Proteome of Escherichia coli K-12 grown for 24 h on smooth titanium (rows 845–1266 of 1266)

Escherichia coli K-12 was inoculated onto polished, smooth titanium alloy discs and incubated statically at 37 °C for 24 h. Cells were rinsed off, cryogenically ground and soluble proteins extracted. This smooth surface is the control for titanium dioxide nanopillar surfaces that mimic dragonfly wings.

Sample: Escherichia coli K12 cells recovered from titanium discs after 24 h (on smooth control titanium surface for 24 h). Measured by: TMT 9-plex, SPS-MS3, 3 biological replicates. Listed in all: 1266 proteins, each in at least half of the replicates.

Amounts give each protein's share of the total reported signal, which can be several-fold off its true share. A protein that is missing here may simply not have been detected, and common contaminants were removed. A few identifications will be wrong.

845. erfK, Probable L,D-transpeptidase ErfK/SrfK	190 ppm
846. msrP, Protein-methionine-sulfoxide reductase catalytic subunit MsrP	190 ppm
847. zraP, Signaling pathway modulator ZraP	190 ppm
848. ftsZ, Cell division protein FtsZ	190 ppm
849. pal, Peptidoglycan-associated lipoprotein	190 ppm
850. trpC, Tryptophan biosynthesis protein TrpCF	180 ppm
851. ycgL, Protein YcgL	180 ppm
852. entF, Enterobactin synthase component F	180 ppm
853. gudD, Glucarate dehydratase	180 ppm
854. fre, NAD(P)H-flavin reductase	180 ppm
855. murA, UDP-N-acetylglucosamine 1-carboxyvinyltransferase	180 ppm
856. ycjY, Uncharacterized protein YcjY	180 ppm
857. zapB, Cell division protein ZapB	180 ppm
858. azoR, FMN-dependent NADH:quinone oxidoreductase	180 ppm
859. leuC, 3-isopropylmalate dehydratase large subunit	180 ppm
860. lexA, LexA repressor	180 ppm
861. hscA, Chaperone protein HscA	180 ppm
862. gmk, Guanylate kinase	180 ppm
863. sufC, Probable ATP-dependent transporter SufC	180 ppm
864. ybcL, UPF0098 protein YbcL	180 ppm
865. flu, Antigen 43	180 ppm
866. fruK, 1-phosphofructokinase	170 ppm
867. slyB, Outer membrane lipoprotein SlyB	170 ppm
868. rihC, Non-specific ribonucleoside hydrolase RihC	170 ppm
869. trmJ, tRNA (cytidine/uridine-2'-O-)-methyltransferase TrmJ	170 ppm
870. trmB, tRNA (guanine-N(7)-)-methyltransferase	170 ppm
871. yoaC, Uncharacterized protein YoaC	170 ppm
872. minD, Septum site-determining protein MinD	170 ppm
873. yafV, Omega-amidase YafV	170 ppm
874. folX, Dihydroneopterin triphosphate 2'-epimerase	170 ppm
875. yhfA, Protein YhfA	170 ppm
876. fadD, Long-chain-fatty-acid--CoA ligase	170 ppm
877. ispA, Farnesyl diphosphate synthase	170 ppm
878. fabY, Probable acyltransferase FabY	170 ppm
879. fur, Ferric uptake regulation protein	170 ppm
880. dacC, D-alanyl-D-alanine carboxypeptidase DacC	170 ppm
881. trpB, Tryptophan synthase beta chain	170 ppm
882. pxpA, 5-oxoprolinase subunit A	170 ppm
883. glcG, Protein GlcG	170 ppm
884. cmoB, tRNA U34 carboxymethyltransferase	170 ppm
885. ribA, GTP cyclohydrolase-2	160 ppm
886. metK, S-adenosylmethionine synthase	160 ppm
887. moeA, Molybdopterin molybdenumtransferase	160 ppm
888. yahJ, Uncharacterized protein YahJ	160 ppm
889. xylA, Xylose isomerase	160 ppm
890. mhpC, 2-hydroxy-6-oxononadienedioate/2-hydroxy-6-oxononatrienedioate hydrolase	160 ppm
891. moeB, Molybdopterin-synthase adenylyltransferase	160 ppm
892. minE, Cell division topological specificity factor	160 ppm
893. pdxK, Pyridoxine/pyridoxal/pyridoxamine kinase	160 ppm
894. nemA, N-ethylmaleimide reductase	160 ppm
895. cysE, Serine acetyltransferase	160 ppm
896. gadC, Glutamate/gamma-aminobutyrate antiporter	160 ppm
897. hisB, Histidine biosynthesis bifunctional protein HisB	160 ppm
898. ynjB, Protein YnjB	160 ppm
899. wecC, UDP-N-acetyl-D-mannosamine dehydrogenase	160 ppm
900. yjbD, Uncharacterized protein YjbD	160 ppm
901. solA, N-methyl-L-tryptophan oxidase	160 ppm
902. yfgD, Uncharacterized protein YfgD	160 ppm
903. codA, Cytosine deaminase	160 ppm
904. yrdA, Protein YrdA	160 ppm
905. hslO, 33 kDa chaperonin	160 ppm
906. rmf, Ribosome modulation factor	160 ppm
907. yebV, Uncharacterized protein YebV	160 ppm
908. slp, Outer membrane protein Slp	160 ppm
909. ung, Uracil-DNA glycosylase	160 ppm
910. rlmI, Ribosomal RNA large subunit methyltransferase I	160 ppm
911. yciH, Uncharacterized protein YciH	160 ppm
912. uidA, Beta-glucuronidase	160 ppm
913. ybhB, UPF0098 protein YbhB	160 ppm
914. crl, Sigma factor-binding protein Crl	160 ppm
915. ygaM, Uncharacterized protein YgaM	160 ppm
916. glgX, Glycogen debranching enzyme	160 ppm
917. serB, Phosphoserine phosphatase	150 ppm
918. ybiU, Uncharacterized protein YbiU	150 ppm
919. ynfB, UPF0482 protein YnfB	150 ppm
920. nudF, ADP-ribose pyrophosphatase	150 ppm
921. resD, Resolvase	150 ppm
922. blc, Outer membrane lipoprotein Blc	150 ppm
923. thrB, Homoserine kinase	150 ppm
924. hsdR, Type I restriction enzyme EcoKI endonuclease subunit	150 ppm
925. xylB, Xylulose kinase	150 ppm
926. moaC, Cyclic pyranopterin monophosphate synthase	150 ppm
927. ygfK, Putative oxidoreductase YgfK	150 ppm
928. ybaY, Uncharacterized lipoprotein YbaY	150 ppm
929. trmD, tRNA (guanine-N(1)-)-methyltransferase	150 ppm
930. yffB, Protein YffB	150 ppm
931. glgB, 1,4-alpha-glucan branching enzyme GlgB	150 ppm
932. dusA, tRNA-dihydrouridine(20/20a) synthase	150 ppm
933. yceD, Large ribosomal RNA subunit accumulation protein YceD	150 ppm
934. tolA, Tol-Pal system protein TolA	140 ppm
935. fpr, Flavodoxin/ferredoxin--NADP reductase	140 ppm
936. ratB, UPF0125 protein RatB	140 ppm
937. ybeZ, PhoH-like protein	140 ppm
938. prmA, Ribosomal protein L11 methyltransferase	140 ppm
939. cohE, Prophage repressor CohE	140 ppm
940. ispF, 2-C-methyl-D-erythritol 2,4-cyclodiphosphate synthase	140 ppm
941. asnC, Regulatory protein AsnC	140 ppm
942. zapD, Cell division protein ZapD	140 ppm
943. tcdA, tRNA threonylcarbamoyladenosine dehydratase	140 ppm
944. roxA, Ribosomal protein uL16 3-hydroxylase	140 ppm
945. leuB, 3-isopropylmalate dehydrogenase	140 ppm
946. fecB, Fe(3+) dicitrate-binding periplasmic protein FecB	140 ppm
947. nanK, N-acetylmannosamine kinase	140 ppm
948. cirA, Colicin I receptor	140 ppm
949. ibpA, Small heat shock protein IbpA	140 ppm
950. apaH, Bis(5'-nucleosyl)-tetraphosphatase [symmetrical]	140 ppm
951. yjaG, Uncharacterized protein YjaG	140 ppm
952. fdx, 2Fe-2S ferredoxin	140 ppm
953. lplA, Lipoate-protein ligase A	140 ppm
954. atpH, ATP synthase subunit delta	140 ppm
955. srlD, Sorbitol-6-phosphate 2-dehydrogenase	140 ppm
956. ampD, 1,6-anhydro-N-acetylmuramyl-L-alanine amidase AmpD	130 ppm
957. ftsN, Cell division protein FtsN	130 ppm
958. chbB, PTS system N,N'-diacetylchitobiose-specific EIIB component	130 ppm
959. rpsR, Small ribosomal subunit protein bS18	130 ppm
960. queE, 7-carboxy-7-deazaguanine synthase	130 ppm
961. zur, Zinc uptake regulation protein	130 ppm
962. yeiG, S-formylglutathione hydrolase YeiG	130 ppm
963. rbsK, Ribokinase	130 ppm
964. bamC, Outer membrane protein assembly factor BamC	130 ppm
965. cheY, Chemotaxis protein CheY	130 ppm
966. ffh, Signal recognition particle protein	130 ppm
967. ispE, 4-diphosphocytidyl-2-C-methyl-D-erythritol kinase	130 ppm
968. evgS, Sensor protein EvgS	130 ppm
969. kdgR, HTH-type transcriptional regulator KdgR	130 ppm
970. ybiV, Sugar phosphatase YbiV	130 ppm
971. rffG, dTDP-glucose 4,6-dehydratase 2	130 ppm
972. dapF, Diaminopimelate epimerase	130 ppm
973. ytfP, Gamma-glutamylcyclotransferase family protein YtfP	120 ppm
974. truD, tRNA pseudouridine synthase D	120 ppm
975. allR, HTH-type transcriptional repressor AllR	120 ppm
976. rplT, Large ribosomal subunit protein bL20	120 ppm
977. yagF, D-xylonate dehydratase YagF	120 ppm
978. nrdR, Transcriptional repressor NrdR	120 ppm
979. argF, Ornithine carbamoyltransferase subunit F	120 ppm
980. uup, ATP-binding protein Uup	120 ppm
981. murQ, N-acetylmuramic acid 6-phosphate etherase	120 ppm
982. gppA, Guanosine-5'-triphosphate,3'-diphosphate pyrophosphatase	120 ppm
983. nanA, N-acetylneuraminate lyase	120 ppm
984. trpR, Trp operon repressor	120 ppm
985. mtlA, PTS system mannitol-specific EIICBA component	120 ppm
986. mqsA, Antitoxin MqsA	120 ppm
987. ycdX, Probable phosphatase YcdX	120 ppm
988. ytfE, Iron-sulfur cluster repair protein YtfE	120 ppm
989. sad, Succinate semialdehyde dehydrogenase [NAD(P)+] Sad	120 ppm
990. iscR, HTH-type transcriptional regulator IscR	120 ppm
991. ycaR, UPF0434 protein YcaR	120 ppm
992. znuA, High-affinity zinc uptake system protein ZnuA	120 ppm
993. ydiZ, Uncharacterized protein YdiZ	110 ppm
994. acrA, Multidrug efflux pump subunit AcrA	110 ppm
995. pabB, Aminodeoxychorismate synthase component 1	110 ppm
996. livJ, Leu/Ile/Val-binding protein	110 ppm
997. tamB, Translocation and assembly module subunit TamB	110 ppm
998. dosP, Oxygen sensor protein DosP	110 ppm
999. cyoA, Cytochrome bo(3) ubiquinol oxidase subunit 2	110 ppm
1000. tdcF, Putative reactive intermediate deaminase TdcF	110 ppm
1001. pyrH, Uridylate kinase	110 ppm
1002. hinT, Purine nucleoside phosphoramidase	110 ppm
1003. sapA, Probable ABC transporter periplasmic-binding protein SapA	110 ppm
1004. ecpC, Probable outer membrane usher protein EcpC	110 ppm
1005. yecD, Isochorismatase family protein YecD	110 ppm
1006. ispH, 4-hydroxy-3-methylbut-2-enyl diphosphate reductase	110 ppm
1007. rihA, Pyrimidine-specific ribonucleoside hydrolase RihA	110 ppm
1008. hfq, RNA-binding protein Hfq	110 ppm
1009. oppD, Oligopeptide transport ATP-binding protein OppD	110 ppm
1010. clpP, ATP-dependent Clp protease proteolytic subunit	110 ppm
1011. yfaY, NMN amidohydrolase-like protein YfaY	110 ppm
1012. nuoB, NADH-quinone oxidoreductase subunit B	110 ppm
1013. ychJ, UPF0225 protein YchJ	110 ppm
1014. sufA, Iron-sulfur cluster assembly protein SufA	110 ppm
1015. garD, Galactarate dehydratase (L-threo-forming)	110 ppm
1016. lepA, Elongation factor 4	110 ppm
1017. rlmA, 23S rRNA (guanine(745)-N(1))-methyltransferase	110 ppm
1018. queA, S-adenosylmethionine:tRNA ribosyltransferase-isomerase	110 ppm
1019. lipB, Octanoyltransferase	110 ppm
1020. cysM, Cysteine synthase B	110 ppm
1021. dxs, 1-deoxy-D-xylulose-5-phosphate synthase	100 ppm
1022. dnaX, DNA polymerase III subunit tau	100 ppm
1023. tsr, Methyl-accepting chemotaxis protein I	100 ppm
1024. entA, 2,3-dihydro-2,3-dihydroxybenzoate dehydrogenase	100 ppm
1025. yicS, Uncharacterized protein YicS	100 ppm
1026. yqgE, UPF0301 protein YqgE	100 ppm
1027. yjbQ, UPF0047 protein YjbQ	100 ppm
1028. ygiS, Probable deoxycholate-binding periplasmic protein YgiS	100 ppm
1029. ybcJ, Putative RNA-binding protein YbcJ	100 ppm
1030. lolD, Lipoprotein-releasing system ATP-binding protein LolD	100 ppm
1031. yjjQ, Putative transcription factor YjjQ	98 ppm
1032. rnhA, Ribonuclease HI	98 ppm
1033. putA, Bifunctional protein PutA	98 ppm
1034. dtd, D-aminoacyl-tRNA deacylase	97 ppm
1035. elaA, Protein ElaA	97 ppm
1036. minC, Septum site-determining protein MinC	97 ppm
1037. cspI, Cold shock-like protein CspI	97 ppm
1038. panB, 3-methyl-2-oxobutanoate hydroxymethyltransferase	96 ppm
1039. otsB, Trehalose-6-phosphate phosphatase	95 ppm
1040. gyrB, DNA gyrase subunit B	95 ppm
1041. folP, Dihydropteroate synthase	94 ppm
1042. evgA, DNA-binding transcriptional activator EvgA	94 ppm
1043. yjgL, Uncharacterized protein YjgL	94 ppm
1044. rcnB, Nickel/cobalt homeostasis protein RcnB	94 ppm
1045. speG, Spermidine N(1)-acetyltransferase	94 ppm
1046. yjfP, Esterase YjfP	94 ppm
1047. era, GTPase Era	93 ppm
1048. tsaC, Threonylcarbamoyl-AMP synthase	93 ppm
1049. glgA, Glycogen synthase	93 ppm
1050. panZ, PanD regulatory factor	93 ppm
1051. ycfH, Uncharacterized metal-dependent hydrolase YcfH	92 ppm
1052. purK, N5-carboxyaminoimidazole ribonucleotide synthase	92 ppm
1053. ompF, Outer membrane porin F	92 ppm
1054. eutM, Bacterial microcompartment shell protein EutM	92 ppm
1055. rcsF, Outer membrane lipoprotein RcsF	92 ppm
1056. gatZ, D-tagatose-1,6-bisphosphate aldolase subunit GatZ	91 ppm
1057. cueO, Multicopper oxidase CueO	91 ppm
1058. ybcH, Uncharacterized protein YbcH	91 ppm
1059. allE, (S)-ureidoglycine aminohydrolase	91 ppm
1060. slt, Soluble lytic murein transglycosylase	90 ppm
1061. rsmE, Ribosomal RNA small subunit methyltransferase E	90 ppm
1062. panE, 2-dehydropantoate 2-reductase	90 ppm
1063. rpsK, Small ribosomal subunit protein uS11	89 ppm
1064. rnr, Ribonuclease R	89 ppm
1065. preA, NAD-dependent dihydropyrimidine dehydrogenase subunit PreA	88 ppm
1066. ydgJ, Uncharacterized oxidoreductase YdgJ	88 ppm
1067. rfbC, dTDP-4-dehydrorhamnose 3,5-epimerase	88 ppm
1068. tusA, Sulfur carrier protein TusA	88 ppm
1069. gntR, HTH-type transcriptional regulator GntR	88 ppm
1070. hybC, Hydrogenase-2 large chain	88 ppm
1071. yjdJ, Uncharacterized protein YjdJ	87 ppm
1072. nagD, Ribonucleotide monophosphatase NagD	87 ppm
1073. yjdI, Uncharacterized protein YjdI	87 ppm
1074. cysG, Siroheme synthase	87 ppm
1075. folC, Dihydrofolate synthase/folylpolyglutamate synthase	86 ppm
1076. gatB, PTS system galactitol-specific EIIB component	86 ppm
1077. relB, Antitoxin RelB	86 ppm
1078. ydcK, Uncharacterized acetyltransferase YdcK	85 ppm
1079. hflC, Modulator of FtsH protease HflC	85 ppm
1080. pcm, Protein-L-isoaspartate O-methyltransferase	85 ppm
1081. dnaJ, Chaperone protein DnaJ	85 ppm
1082. yhaJ, Probable HTH-type transcriptional regulator YhaJ	84 ppm
1083. iscA, Iron-binding protein IscA	84 ppm
1084. yegS, Lipid kinase YegS	84 ppm
1085. zapG, Z-ring associated protein G	84 ppm
1086. gloC, Hydroxyacylglutathione hydrolase GloC	83 ppm
1087. ydeJ, Protein YdeJ	83 ppm
1088. ribF, Bifunctional riboflavin kinase/FMN adenylyltransferase	83 ppm
1089. trxC, Thioredoxin 2	83 ppm
1090. tam, Trans-aconitate 2-methyltransferase	83 ppm
1091. ynjE, Thiosulfate sulfurtransferase YnjE	82 ppm
1092. ynfD, Uncharacterized protein YnfD	82 ppm
1093. coaA, Pantothenate kinase	82 ppm
1094. arnB, UDP-4-amino-4-deoxy-L-arabinose--oxoglutarate aminotransferase	81 ppm
1095. gltD, Glutamate synthase [NADPH] small chain	81 ppm
1096. yciT, Uncharacterized HTH-type transcriptional regulator YciT	80 ppm
1097. modE, DNA-binding transcriptional dual regulator ModE	80 ppm
1098. aroD, 3-dehydroquinate dehydratase	80 ppm
1099. cobB, NAD-dependent protein deacylase	80 ppm
1100. mltG, Endolytic murein transglycosylase	79 ppm
1101. gcvH, Glycine cleavage system H protein	79 ppm
1102. ygeW, Putative carbamoyltransferase YgeW	79 ppm
1103. gldA, Glycerol dehydrogenase	79 ppm
1104. miaA, tRNA dimethylallyltransferase	79 ppm
1105. inaA, Protein InaA	78 ppm
1106. torZ, Trimethylamine-N-oxide reductase 2	78 ppm
1107. ubiG, Ubiquinone biosynthesis O-methyltransferase	77 ppm
1108. yacG, DNA gyrase inhibitor YacG	76 ppm
1109. slyA, Transcriptional regulator SlyA	76 ppm
1110. yheS, Probable ATP-binding protein YheS	76 ppm
1111. yqjH, NADPH-dependent ferric-chelate reductase	76 ppm
1112. glgP, Glycogen phosphorylase	75 ppm
1113. ftsP, Cell division protein FtsP	75 ppm
1114. astE, Succinylglutamate desuccinylase	74 ppm
1115. hemN, Oxygen-independent coproporphyrinogen III oxidase	73 ppm
1116. ppx, Exopolyphosphatase	73 ppm
1117. gpsA, Glycerol-3-phosphate dehydrogenase [NAD(P)+]	73 ppm
1118. mioC, Protein MioC	73 ppm
1119. bamB, Outer membrane protein assembly factor BamB	72 ppm
1120. csrD, RNase E specificity factor CsrD	71 ppm
1121. aroC, Chorismate synthase	71 ppm
1122. cydA, Cytochrome bd-I ubiquinol oxidase subunit 1	71 ppm
1123. yicC, Endoribonuclease YicC	70 ppm
1124. glyQ, Glycine--tRNA ligase alpha subunit	70 ppm
1125. narW, Probable nitrate reductase molybdenum cofactor assembly chaperone NarW	69 ppm
1126. purE, N5-carboxyaminoimidazole ribonucleotide mutase	68 ppm
1127. aidB, Putative acyl-CoA dehydrogenase AidB	68 ppm
1128. rpoE, ECF RNA polymerase sigma-E factor	67 ppm
1129. seqA, Negative modulator of initiation of replication	67 ppm
1130. yedF, Putative sulfur carrier protein YedF	67 ppm
1131. metQ, D-methionine-binding lipoprotein MetQ	67 ppm
1132. maa, Maltose O-acetyltransferase	67 ppm
1133. baeR, Transcriptional regulatory protein BaeR	66 ppm
1134. dld, Quinone-dependent D-lactate dehydrogenase	66 ppm
1135. yfgJ, Uncharacterized protein YfgJ	66 ppm
1136. tar, Methyl-accepting chemotaxis protein II	66 ppm
1137. trhP, tRNA hydroxylation protein P	66 ppm
1138. fimC, Chaperone protein FimC	65 ppm
1139. otsA, Trehalose-6-phosphate synthase	65 ppm
1140. sufD, Iron-sulfur cluster assembly protein SufD	64 ppm
1141. menC, o-succinylbenzoate synthase	64 ppm
1142. dolP, Outer membrane lipoprotein DolP	64 ppm
1143. obgE, GTPase ObgE/CgtA	64 ppm
1144. bamD, Outer membrane protein assembly factor BamD	64 ppm
1145. gmhB, D-glycero-beta-D-manno-heptose-1,7-bisphosphate 7-phosphatase	64 ppm
1146. nagC, DNA-binding transcriptional dual regulator NagC	64 ppm
1147. rimL, Ribosomal-protein-serine acetyltransferase	63 ppm
1148. ilvB, Acetolactate synthase isozyme 1 large subunit	63 ppm
1149. nanY, 2,7-anhydro-N-acetylneuraminate hydratase	63 ppm
1150. ygiM, Uncharacterized protein YgiM	62 ppm
1151. slyX, Protein SlyX	62 ppm
1152. ypfJ, Uncharacterized protein YpfJ	62 ppm
1153. mprA, Transcriptional repressor MprA	62 ppm
1154. yecJ, Uncharacterized protein YecJ	60 ppm
1155. rsmA, Ribosomal RNA small subunit methyltransferase A	59 ppm
1156. mdoB, Phosphoglycerol transferase I	59 ppm
1157. argD, Acetylornithine/succinyldiaminopimelate aminotransferase	58 ppm
1158. mdtE, Multidrug resistance protein MdtE	57 ppm
1159. pdxA, 4-hydroxythreonine-4-phosphate dehydrogenase	57 ppm
1160. yjdC, HTH-type transcriptional regulator YjdC	56 ppm
1161. mrr, Type IV methyl-directed restriction enzyme EcoKMrr	56 ppm
1162. ydcY, Uncharacterized protein YdcY	55 ppm
1163. gpmB, Probable phosphoglycerate mutase GpmB	55 ppm
1164. yffS, Uncharacterized protein YffS	55 ppm
1165. rbsA, Ribose import ATP-binding protein RbsA	55 ppm
1166. msyB, Acidic protein MsyB	54 ppm
1167. hscB, Co-chaperone protein HscB	54 ppm
1168. polA, DNA polymerase I	54 ppm
1169. ydbL, Probable chaperone-like protein YdbL	53 ppm
1170. fetA, Probable iron export ATP-binding protein FetA	53 ppm
1171. secA, Protein translocase subunit SecA	52 ppm
1172. apaG, Protein ApaG	52 ppm
1173. ubiE, Ubiquinone/menaquinone biosynthesis C-methyltransferase UbiE	52 ppm
1174. cspD, Cold shock-like protein CspD	52 ppm
1175. ydbH, Probable phospholipid transport protein YdbH	51 ppm
1176. hxpA, Hexitol phosphatase A	51 ppm
1177. nfi, Endonuclease V	50 ppm
1178. amiC, N-acetylmuramoyl-L-alanine amidase AmiC	50 ppm
1179. rffH, Glucose-1-phosphate thymidylyltransferase 2	50 ppm
1180. rpiB, Ribose-5-phosphate isomerase B	50 ppm
1181. rtcB, RNA-splicing ligase RtcB	50 ppm
1182. ybbA, Uncharacterized ABC transporter ATP-binding protein YbbA	49 ppm
1183. nanQ, N-acetylneuraminate anomerase NanQ	49 ppm
1184. rsmD, Ribosomal RNA small subunit methyltransferase D	49 ppm
1185. rlmL, Ribosomal RNA large subunit methyltransferase K/L	49 ppm
1186. ybeD, UPF0250 protein YbeD	49 ppm
1187. uxaA, Altronate dehydratase	49 ppm
1188. miaB, tRNA-2-methylthio-N(6)-dimethylallyladenosine synthase	49 ppm
1189. mutT, 8-oxo-dGTP diphosphatase	49 ppm
1190. epmA, Elongation factor P--(R)-beta-lysine ligase	48 ppm
1191. cnu, OriC-binding nucleoid-associated protein	48 ppm
1192. pyrE, Orotate phosphoribosyltransferase	48 ppm
1193. preT, NAD-dependent dihydropyrimidine dehydrogenase subunit PreT	47 ppm
1194. yhhZ, Uncharacterized protein YhhZ	47 ppm
1195. uvrB, UvrABC system protein B	47 ppm
1196. fsaA, Fructose-6-phosphate aldolase 1	45 ppm
1197. yddE, Uncharacterized isomerase YddE	45 ppm
1198. yebY, Uncharacterized protein YebY	44 ppm
1199. msrB, Peptide methionine sulfoxide reductase MsrB	43 ppm
1200. clpA, ATP-dependent Clp protease ATP-binding subunit ClpA	43 ppm
1201. ais, Lipopolysaccharide core heptose(II)-phosphate phosphatase	42 ppm
1202. rluE, Ribosomal large subunit pseudouridine synthase E	42 ppm
1203. mobA, Molybdenum cofactor guanylyltransferase	41 ppm
1204. agaR, Putative aga operon transcriptional repressor	41 ppm
1205. hyaB, Hydrogenase-1 large chain	41 ppm
1206. clsA, Cardiolipin synthase A	40 ppm
1207. ygdG, Flap endonuclease Xni	40 ppm
1208. yfhL, Ferredoxin YfhL	39 ppm
1209. ppnP, Pyrimidine/purine nucleoside phosphorylase	38 ppm
1210. cedA, Cell division activator CedA	38 ppm
1211. hsdM, Type I restriction enzyme EcoKI methylase subunit	38 ppm
1212. queD, 6-carboxy-5,6,7,8-tetrahydropterin synthase	38 ppm
1213. selA, L-seryl-tRNA(Sec) selenium transferase	37 ppm
1214. tyrB, Aromatic-amino-acid aminotransferase	34 ppm
1215. yehS, Uncharacterized protein YehS	34 ppm
1216. paaZ, Bifunctional protein PaaZ	33 ppm
1217. moaD, Molybdopterin synthase sulfur carrier subunit	32 ppm
1218. livK, Leucine-specific-binding protein	32 ppm
1219. yaaA, DNA-binding and peroxide stress resistance protein YaaA	32 ppm
1220. tonB, Protein TonB	31 ppm
1221. proP, Proline/betaine transporter	31 ppm
1222. yhdP, Intermembrane phospholipid transporter YhdP	31 ppm
1223. ygfF, Uncharacterized oxidoreductase YgfF	30 ppm
1224. ycbB, Probable L,D-transpeptidase YcbB	30 ppm
1225. hmp, Flavohemoprotein	29 ppm
1226. yphF, ABC transporter periplasmic-binding protein YphF	29 ppm
1227. ymjA, Uncharacterized protein YmjA	28 ppm
1228. yfcL, Uncharacterized protein YfcL	28 ppm
1229. rnk, Regulator of nucleoside diphosphate kinase	27 ppm
1230. yaiI, UPF0178 protein YaiI	27 ppm
1231. ydhQ, Protein YdhQ	25 ppm
1232. metB, Cystathionine gamma-synthase	25 ppm
1233. yjjA, Uncharacterized protein YjjA	24 ppm
1234. prkB, Probable phosphoribulokinase	24 ppm
1235. ycjG, L-Ala-D/L-Glu epimerase	24 ppm
1236. pxpC, 5-oxoprolinase subunit C	23 ppm
1237. ispD, 2-C-methyl-D-erythritol 4-phosphate cytidylyltransferase	23 ppm
1238. yodD, Uncharacterized protein YodD	23 ppm
1239. srmB, ATP-dependent RNA helicase SrmB	22 ppm
1240. fruA, PTS system fructose-specific EIIB'BC component	22 ppm
1241. hemD, Uroporphyrinogen-III synthase	21 ppm
1242. ybjQ, UPF0145 protein YbjQ	21 ppm
1243. ymgD, Uncharacterized protein YmgD	21 ppm
1244. yhdE, dTTP/UTP pyrophosphatase	20 ppm
1245. zapA, Cell division protein ZapA	20 ppm
1246. uidC, Membrane-associated protein UidC	20 ppm
1247. mpaA, Murein peptide amidase A	19 ppm
1248. rsxG, Ion-translocating oxidoreductase complex subunit G	19 ppm
1249. ymdF, Uncharacterized protein YmdF	19 ppm
1250. murC, UDP-N-acetylmuramate--L-alanine ligase	18 ppm
1251. proB, Glutamate 5-kinase	18 ppm
1252. ubiD, 3-octaprenyl-4-hydroxybenzoate carboxy-lyase	17 ppm
1253. menD, 2-succinyl-5-enolpyruvyl-6-hydroxy-3-cyclohexene-1-carboxylate synthase	17 ppm
1254. flgM, Negative regulator of flagellin synthesis	17 ppm
1255. nrdD, Anaerobic ribonucleoside-triphosphate reductase	16 ppm
1256. aroM, Protein AroM	16 ppm
1257. sbcB, Exodeoxyribonuclease I	16 ppm
1258. aroF, Phospho-2-dehydro-3-deoxyheptonate aldolase, Tyr-sensitive	16 ppm
1259. iaaA, Isoaspartyl peptidase	16 ppm
1260. cnoX, Chaperedoxin	14 ppm
1261. rlmF, Ribosomal RNA large subunit methyltransferase F	14 ppm
1262. tdk, Thymidine kinase	13 ppm
1263. yiaG, Uncharacterized HTH-type transcriptional regulator YiaG	11 ppm
1264. sdaB, L-serine dehydratase 2	8.8 ppm
1265. fiu, Catecholate siderophore receptor Fiu	5 ppm
1266. fimA, Type-1 fimbrial protein, A chain	4.6 ppm